== CLC2 (Clathrin light chain 2), Arabidopsis thaliana ==

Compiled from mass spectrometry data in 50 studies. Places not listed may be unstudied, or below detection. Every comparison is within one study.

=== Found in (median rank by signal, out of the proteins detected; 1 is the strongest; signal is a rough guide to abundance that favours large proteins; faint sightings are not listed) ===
- seedling	no. 1200 of 4600 (14 studies, middle half 750 to 1700)
- embryo	no. 870 of 1900 (1 study)
- cultured cells	no. 1200 of 3500 (3 studies, 920 to 1900)
- mature pollen	no. 1300 of 3700 (1 study)
- shoot	no. 1500 of 4400 (5 studies, 1400 to 3000)
- leaf	no. 1400 of 3100 (7 studies, 740 to 1600)
- whole plant	no. 1800 of 4800 (4 studies, 520 to 2100)
- leaf epidermis	no. 1700 of 3700 (1 study)
- root	no. 2200 of 5700 (6 studies, 1200 to 3200)
- rosette	no. 1800 of 4000 (2 studies, 980 to 2700)
- cell suspension culture	no. 2200 of 4800 (1 study)
- dry seed	no. 1700 of 2800 (1 study)
- leaf epidermis (Arabidopsis thaliana with Fusarium graminearum)	no. 2100 of 3600 (1 study)

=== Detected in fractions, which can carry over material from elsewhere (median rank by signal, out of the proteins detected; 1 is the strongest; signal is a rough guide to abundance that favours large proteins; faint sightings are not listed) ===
- cultured cells, clathrin-coated vesicles	no. 7 of 3400 (1 study)
- leaf, membranes	no. 400 of 2600 (1 study)
- root, plasma membrane	no. 770 of 4800 (1 study)

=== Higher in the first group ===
- YFP-AFP2 overexpression vs dwa1 dwa2 double mutant, both in dwa1 dwa2 background, in dry seeds of Arabidopsis thaliana: quantified only in YFP-AFP2 dwa1 dwa2 (n=3)
- 72 h vs 48 h after imbibition, in seeds of Arabidopsis thaliana Col-0: 3.7x (n=3)

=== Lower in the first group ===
- Cvi-0 vs Col-0, imbibed seeds, polysomal fraction, in seeds of Arabidopsis thaliana accession Cvi-0 vs seeds of Arabidopsis thaliana accession Col-0: 3.9x (n=3)
- carbon starvation vs control with carbon, in Arabidopsis thaliana Col-0 plants: 1.9x (n=4)
- carbon starvation vs control with carbon, in atg5 knockout, in Arabidopsis thaliana plants: 2.6x (n=4)
- carbon starvation vs control with carbon, in atg7 knockout, in Arabidopsis thaliana plants: 2.2x (n=4)
- carbon starvation vs control with carbon, in atg8 nine-gene mutant, in Arabidopsis thaliana plants: 2.1x (n=4)

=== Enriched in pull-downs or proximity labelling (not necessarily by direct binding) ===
- YFP-RH3 pull-down vs untransformed control, Pst DC3000 (HopZ1a) inoculated, in anti-GFP pull-downs from leaves of adult Arabidopsis thaliana plants inoculated with Pseudomonas syringae pv. tomato DC3000 (HopZ1a): 5.2x (n=3)
- FLAG-tagged wild-type HSP70-1 pull-down vs untagged control, in anti-FLAG pull-downs from roots of Arabidopsis thaliana fei1fei2 seedlings: 3.7x (n=6)
- GFP-FREE1 pull-down vs GFP alone, in anti-GFP pull-downs from Arabidopsis thaliana seedlings: quantified only in GFP-FREE1 (n=3)
- TML-GFP pull-down vs Col-0 control pull-down, in anti-GFP pull-downs from 5-day-old Arabidopsis thaliana seedlings: 32x (n=3)
- TML-AP-2μ-linker-GFP pull-down vs Col-0 control pull-down, in anti-GFP pull-downs from 5-day-old Arabidopsis thaliana seedlings: 12x (n=3)
- TurboID-YFP-LTI6b pull-down vs untagged rhm1-1 background, in streptavidin pull-downs from biotin-treated rhm1-1 mutant seedlings expressing TurboID-YFP-LTI6b vs streptavidin pull-downs from biotin-treated rhm1-1 mutant seedlings without TurboID construct: 14x (n=3)